# Negative-mode UPLC-MS metabolites in serum of mice fed a control diet

C57BL/6 mice were fed a standard diet for three weeks as the control arm of a prebiotic galactooligosaccharide feeding study, and their serum was profiled. Galactooligosaccharides feed colonic bacteria, so products of microbial metabolism in blood are of particular interest. This panel detects anionic compounds such as fatty acids, bile acids and sulfated or glycine-conjugated aromatics.

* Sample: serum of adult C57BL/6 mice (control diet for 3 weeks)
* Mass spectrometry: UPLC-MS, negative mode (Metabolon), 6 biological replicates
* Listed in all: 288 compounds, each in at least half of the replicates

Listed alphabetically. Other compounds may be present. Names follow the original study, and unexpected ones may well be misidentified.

| molecule | detected in |
| --- | --- |
| 1,5-Anhydroglucitol | 6/6 |
| 1-Carboxyethylisoleucine | 6/6 |
| 1-Carboxyethylleucine | 6/6 |
| 1-Carboxyethylphenylalanine | 6/6 |
| 1-Carboxyethyltyrosine | 6/6 |
| 1-Carboxyethylvaline | 6/6 |
| 12,13-DiHOME | 6/6 |
| 12-HEPE | 6/6 |
| 12-HETE | 6/6 |
| 12-HHTrE | 6/6 |
| 13-HODE or 9-HODE | 6/6 |
| 14-HDoHE or 17-HDoHE | 6/6 |
| 16-Hydroxypalmitic acid | 6/6 |
| 18-Methylnonadecanoic acid | 6/6 |
| 2'-Deoxyuridine | 6/6 |
| 2'-O-Methyluridine | 6/6 |
| 2,3-Dihydroxy-2-methylbutyric acid | 6/6 |
| 2,3-Dihydroxy-5-methylthio-4-pentenoic acid (tentative) | 6/6 |
| 2-Amino-p-cresol sulfate | 6/6 |
| 2-Aminophenol sulfate | 6/6 |
| 2-Furoylglycine | 4/6 |
| 2-Hydroxy-3-methylvaleric acid | 6/6 |
| 2-Hydroxyarachidic acid (tentative) | 6/6 |
| 2-Hydroxydecanoic acid | 6/6 |
| 2-Hydroxyisocaproic acid | 6/6 |
| 2-Hydroxyisovaleric acid | 6/6 |
| 2-Hydroxylauric acid | 6/6 |
| 2-Hydroxyoctanoic acid | 6/6 |
| 2-Hydroxyoleic acid | 6/6 |
| 2-Hydroxypalmitic acid | 6/6 |
| 2-Hydroxystearic acid | 6/6 |
| 2-Methylbutyrylglycine | 6/6 |
| 2-Methylcitric acid or Homocitric acid | 6/6 |
| 2-Naphthol sulfate | 6/6 |
| 2-Oxindole-3-acetic acid | 4/6 |
| 3,4-Methylene heptanoylglycine | 6/6 |
| 3-(4-Hydroxyphenyl)lactic acid | 6/6 |
| 3-Ethylphenyl sulfate | 6/6 |
| 3-Hydroxy-2-ethylpropionic acid | 6/6 |
| 3-Hydroxydecanoic acid | 6/6 |
| 3-Hydroxydodecanoic acid | 6/6 |
| 3-Hydroxyhexadecanoic acid | 6/6 |
| 3-Hydroxyhexanoic acid | 6/6 |
| 3-Hydroxyisovaleric acid | 6/6 |
| 3-Hydroxyoctanoic acid | 6/6 |
| 3-Hydroxyoleic acid (tentative) | 6/6 |
| 3-Hydroxypropylmercapturic acid | 6/6 |
| 3-Hydroxystearic acid | 6/6 |
| 3-Hydroxytetradecanoic acid | 6/6 |
| 3-Indoleglyoxylic acid | 6/6 |
| 3-Methyl-2-oxobutanoic acid | 6/6 |
| 3-Methyl-2-oxopentanoic acid | 6/6 |
| 3-Phenylpropanoic acid | 6/6 |
| 3beta-Hydroxy-5-cholestenoic acid | 3/6 |
| 4-Allylcatechol sulfate | 6/6 |
| 4-Allylphenol sulfate | 6/6 |
| 4-Ethylcatechol sulfate | 6/6 |
| 4-Ethylphenyl sulfate | 6/6 |
| 4-Hydroxybenzaldehyde | 6/6 |
| 4-Hydroxycinnamic acid | 6/6 |
| 4-Hydroxycinnamic acid sulfate | 3/6 |
| 4-Hydroxyhippuric acid | 6/6 |
| 4-Hydroxyphenylacetic acid | 6/6 |
| 4-Hydroxyphenylpyruvic acid | 6/6 |
| 4-Methyl-2-oxopentanoic acid | 6/6 |
| 4-Methylbenzenesulfonic acid | 6/6 |
| 4-Methylcatechol sulfate | 6/6 |
| 4-Methylhexanoylglycine | 6/6 |
| 4-Pyridoxic acid | 6/6 |
| 4-Vinylguaiacol sulfate | 3/6 |
| 4-Vinylphenol sulfate | 6/6 |
| 5,6-Dihydrouridine | 6/6 |
| 5-Hydroxyhexanoic acid | 6/6 |
| 5-Hydroxyindoleacetic acid | 6/6 |
| 5-Methyluridine | 6/6 |
| 6-beta-Hydroxylithocholic acid | 6/6 |
| 6-Hydroxyindole sulfate | 6/6 |
| 6-Oxopiperidine-2-carboxylic acid | 6/6 |
| 7-Ketodeoxycholic acid | 6/6 |
| 7alpha-Hydroxy-3-oxo-4-cholestenoic acid | 6/6 |
| 9,10-DiHOME | 6/6 |
| Aconitic acid | 6/6 |
| ADP-ribose | 6/6 |
| alpha-CEHC | 6/6 |
| alpha-Muricholic acid | 6/6 |
| Arachidonic acid | 6/6 |
| Azelaic acid | 6/6 |
| Benzoic acid | 6/6 |
| beta-Muricholic acid | 6/6 |
| Biopterin | 6/6 |
| Butenoylglycine | 6/6 |
| Butyric acid | 6/6 |
| Butyrylglycine | 6/6 |
| C-Glycosyltryptophan | 6/6 |
| Catechol sulfate | 6/6 |
| Chenodeoxycholic acid | 6/6 |
| Cholic acid | 6/6 |
| Cinnamoylglycine | 6/6 |
| Citric acid | 6/6 |
| CMPF (tentative) | 4/6 |
| Corticosterone | 6/6 |
| Deoxycholic acid | 6/6 |
| DHA | 6/6 |
| Dihydrouracil | 6/6 |
| Docosanedioic acid | 6/6 |
| Dodecanedioic acid | 6/6 |
| Eicosanedioic acid | 6/6 |
| EPA | 6/6 |
| Equol sulfate | 6/6 |
| Ethyl glucuronide | 6/6 |
| FA 10:0 | 6/6 |
| FA 10:1 | 6/6 |
| FA 10:1 (tentative) | 6/6 |
| FA 11:1 | 6/6 |
| FA 12:0 | 6/6 |
| FA 12:1 | 6/6 |
| FA 12:1 (tentative) | 6/6 |
| FA 12:2 (tentative) | 6/6 |
| FA 14:1 | 6/6 |
| FA 14:2 (tentative) | 6/6 |
| FA 15:0 | 6/6 |
| FA 16:1;DC (tentative) | 6/6 |
| FA 16:2 | 6/6 |
| FA 16:3 | 6/6 |
| FA 17:0 | 6/6 |
| FA 17:1 | 6/6 |
| FA 18:3 | 6/6 |
| FA 19:0 | 6/6 |
| FA 19:1 | 6/6 |
| FA 20:0 | 6/6 |
| FA 20:1 | 6/6 |
| FA 20:1;DC (tentative) | 6/6 |
| FA 20:2 | 6/6 |
| FA 20:3 | 6/6 |
| FA 22:1 | 6/6 |
| FA 22:2 | 6/6 |
| FA 22:3 | 6/6 |
| FA 22:3 (tentative) | 6/6 |
| FA 22:4 | 6/6 |
| FA 22:5 | 6/6 |
| FA 24:6 | 6/6 |
| FA 6:0 | 6/6 |
| FA 7:0 | 6/6 |
| FA 8:0 | 6/6 |
| FAD | 6/6 |
| Glycerol | 6/6 |
| Guaiacol sulfate | 5/6 |
| Guanosine | 6/6 |
| Heptanoylglycine | 6/6 |
| Hexadecanedioic acid | 6/6 |
| Hexanoylglycine | 6/6 |
| Hippuric acid | 6/6 |
| Histidine | 6/6 |
| Homovanillic acid sulfate | 6/6 |
| Hypoxanthine | 6/6 |
| Indole-3-carboxaldehyde | 6/6 |
| Indole-3-carboxylic acid | 6/6 |
| Indole-7-acetic acid | 6/6 |
| Indoleacetylglycine | 6/6 |
| Indoleacrylic acid | 6/6 |
| Indoxyl glucuronide | 6/6 |
| Indoxyl sulfate | 6/6 |
| Inosine | 6/6 |
| Isocaproylglycine | 6/6 |
| Isoleucylglycine | 5/6 |
| Isovaleric acid | 6/6 |
| Isovalerylglycine | 6/6 |
| Kynurenic acid | 6/6 |
| Linoleic acid | 6/6 |
| Linoleoyl ethanolamide | 6/6 |
| LPA 16:0 | 6/6 |
| LPA 18:2 (tentative) | 6/6 |
| LPA 20:4 | 6/6 |
| LPC 16:0 (tentative) | 6/6 |
| LPC 16:1 (tentative) | 6/6 |
| LPE 18:0 (tentative) | 6/6 |
| LPG 16:0 (tentative) | 6/6 |
| LPG 18:0 | 6/6 |
| LPG 18:1 (tentative) | 6/6 |
| LPG 18:2 (tentative) | 6/6 |
| LPI 16:0 | 6/6 |
| LPI 18:0 | 6/6 |
| LPI 18:1 | 6/6 |
| LPI 18:2 (tentative) | 6/6 |
| LPI 20:4 (tentative) | 6/6 |
| LPS 16:0 (tentative) | 6/6 |
| LPS 18:1 | 6/6 |
| LPS 18:2 (tentative) | 6/6 |
| Mead acid | 6/6 |
| Methyl glucopyranoside | 6/6 |
| MG 14:0 | 6/6 |
| MG 16:0 | 6/6 |
| MG 16:1 (tentative) | 6/6 |
| MG 17:1 (tentative) | 6/6 |
| MG 18:1 | 6/6 |
| MG 18:2 | 6/6 |
| MG 18:3 | 6/6 |
| MG 20:2 | 6/6 |
| MG 20:3 | 6/6 |
| MG 20:4 | 6/6 |
| MG 22:6 | 6/6 |
| Myristic acid | 6/6 |
| N-Acetyl-2-aminooctanoic acid (tentative) | 6/6 |
| N-Acetyl-beta-alanine | 6/6 |
| N-Acetylcitrulline | 6/6 |
| N-Acetylisoleucine | 6/6 |
| N-Acetylleucine | 6/6 |
| N-Acetylmethionine | 6/6 |
| N-Acetylphenylalanine | 6/6 |
| N-Acetylpyrraline | 3/6 |
| N-Acetyltaurine | 6/6 |
| N-Acetylthreonine | 6/6 |
| N-Acetyltryptophan | 6/6 |
| N-Acetyltyrosine | 6/6 |
| N-Acetylvaline | 6/6 |
| N-delta-Acetylornithine | 6/6 |
| N-Formylmethionine | 6/6 |
| N-Linoleoyltaurine (tentative) | 6/6 |
| N-Octanoylglycine | 6/6 |
| N-Oleoyltaurine | 6/6 |
| N-Palmitoylglycine | 6/6 |
| N-Palmitoyltaurine | 6/6 |
| N-Stearoyltaurine | 6/6 |
| N2,N6-Diacetyllysine | 6/6 |
| N6-Carbamoylthreonyladenosine | 6/6 |
| N6-Succinyladenosine | 6/6 |
| Nonadecanedioic acid | 6/6 |
| Nonadecanoic acid | 6/6 |
| Nonanoic acid | 6/6 |
| o-Cresol sulfate | 3/6 |
| O-Sulfotyrosine | 6/6 |
| Octadecadienedioic acid (tentative) | 6/6 |
| Octadecanedioic acid | 6/6 |
| Octadecenedioic acid (tentative) | 6/6 |
| Oleic acid or Vaccenic acid | 6/6 |
| Oleoyl ethanolamide | 6/6 |
| Oxalic acid | 6/6 |
| p-Cresol glucuronide (tentative) | 6/6 |
| p-Cresol sulfate | 6/6 |
| Palmitic acid | 6/6 |
| Palmitoleic acid | 6/6 |
| Palmitoyl ethanolamide | 6/6 |
| Pentadecanoic acid | 6/6 |
| Phenol sulfate | 6/6 |
| Phenylacetic acid | 6/6 |
| Phenylacetyltaurine | 6/6 |
| Phenylalanylhydroxyproline (tentative) | 6/6 |
| Phenyllactic acid | 6/6 |
| Phenylpropionylglycine | 6/6 |
| Phenylpyruvic acid | 6/6 |
| Phosphoenolpyruvic acid | 6/6 |
| Phosphoethanolamine | 6/6 |
| Propionylglycine | 6/6 |
| Pseudouridine | 6/6 |
| Pyroglutamic acid | 6/6 |
| Riboflavin | 6/6 |
| S-Adenosylhomocysteine | 6/6 |
| S-Methylglutathione | 6/6 |
| Sebacic acid | 6/6 |
| Sedoheptulose 7-phosphate | 6/6 |
| Stearic acid | 6/6 |
| Stearidonic acid | 6/6 |
| Suberic acid | 6/6 |
| Sulfate (tentative) | 6/6 |
| Tartaric acid | 6/6 |
| Tartronic acid | 6/6 |
| Taurochenodeoxycholic acid | 6/6 |
| Taurocholic acid | 6/6 |
| Taurodeoxycholic acid | 6/6 |
| Taurohyodeoxycholic acid | 6/6 |
| Tauromuricholic acid | 6/6 |
| Tauroursodeoxycholic acid | 6/6 |
| Tetradecadienedioic acid (tentative) | 6/6 |
| Tetradecanedioic acid | 6/6 |
| Thromboxane B2 | 6/6 |
| Thymidine | 6/6 |
| Thymine | 6/6 |
| Thyroxine | 6/6 |
| trans-2-Hexenoylglycine | 6/6 |
| Undecanedioic acid | 6/6 |
| Undecanoic acid | 6/6 |
| Uric acid | 6/6 |
| Uridine | 6/6 |
| Ursodeoxycholic acid | 6/6 |
| Valeric acid | 4/6 |
| Valerylglycine | 6/6 |
| Xanthine | 6/6 |
| Xanthosine | 6/6 |

Many of the detected compounds are made jointly by gut microbes and the host. Examples are p-cresol sulfate, indoxyl sulfate, phenol sulfate and hippuric acid, and equol sulfate likely reflects soy in the chow. Alpha- and beta-muricholic acids and tauro-conjugated bile acids reflect the bile acid profile typical of mice.